# Arabidopsis thaliana At1g06380, Ribosomal protein L1p/L10e family

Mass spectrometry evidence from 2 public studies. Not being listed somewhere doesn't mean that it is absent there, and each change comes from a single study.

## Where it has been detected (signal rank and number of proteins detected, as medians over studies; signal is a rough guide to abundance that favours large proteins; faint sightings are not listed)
* whole plant	#5500 of 10000 (1 study)

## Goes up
* seeds of Arabidopsis thaliana accession Col-0 | imbibed (48 h) vs after-ripened seeds, monosomal fraction | 6.3x (n=3)

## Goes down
* seeds of Arabidopsis thaliana accession Cvi-0 vs seeds of Arabidopsis thaliana accession Col-0 | Cvi-0 vs Col-0, imbibed seeds, monosomal fraction | 9.8x (n=3)